== Caenorhabditis elegans CELE_F20D6.5, CHK kinase-like domain-containing protein [Q19647] ==

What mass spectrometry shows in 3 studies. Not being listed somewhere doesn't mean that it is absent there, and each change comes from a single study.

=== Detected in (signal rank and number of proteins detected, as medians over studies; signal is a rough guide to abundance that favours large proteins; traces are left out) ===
• whole body — no. 3400 of 5100 (2 studies, 3300 to 3500)

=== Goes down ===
• UV-B (60 mJ/cm2, 6 h) vs mock treatment, in whole L1 larvae of Caenorhabditis elegans (wild type N2): 5.6x (n=5)
• adult day 12 vs adult day 2, both control RNAi, in whole adult Caenorhabditis elegans worms fed E. coli HT115: 1.9x (n=5)